**Equus caballus NDUFV2 – NADH dehydrogenase [ubiquinone] flavoprotein 2, mitochondrial [A0A9L0RXB1]**

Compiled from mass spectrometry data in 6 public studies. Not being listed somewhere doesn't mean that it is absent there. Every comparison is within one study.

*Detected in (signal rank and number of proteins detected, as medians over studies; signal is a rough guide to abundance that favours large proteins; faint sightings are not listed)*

• right ventricle [rank 140 of 4600 (1 study)]
• left atrium [rank 170 of 3100 (3 studies, 120 to 450)]
• left ventricle [rank 260 of 3600 (2 studies, 130 to 400)]
• right atrium [rank 310 of 3900 (2 studies, 180 to 440)]
• myofibroblasts [rank 800 of 3200 (1 study)]
• common digital extensor tendon [rank 980 of 3800 (1 study)]
• deep digital flexor tendon [rank 1000 of 3900 (1 study)]
• superficial digital flexor tendon [rank 1100 of 4600 (1 study)]
• endometrium [rank 1100 of 2000 (1 study)]